DEAD-box helicase 23 (DDX23), Chlorocebus sabaeus [A0A0D9R1P7]

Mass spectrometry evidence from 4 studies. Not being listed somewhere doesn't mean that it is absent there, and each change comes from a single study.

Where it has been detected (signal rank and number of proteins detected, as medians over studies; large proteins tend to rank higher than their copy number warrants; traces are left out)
  Vero E6 cells  no. 920 of 5100 (2 studies, 97 to 1700)
  COS-7 cells  no. 1200 of 7900 (1 study)
  Vero E6 cells (Chlorocebus sabaeus with Severe acute respiratory syndrome coronavirus 2)  no. 1100 of 4400 (3 studies, 110 to 1700)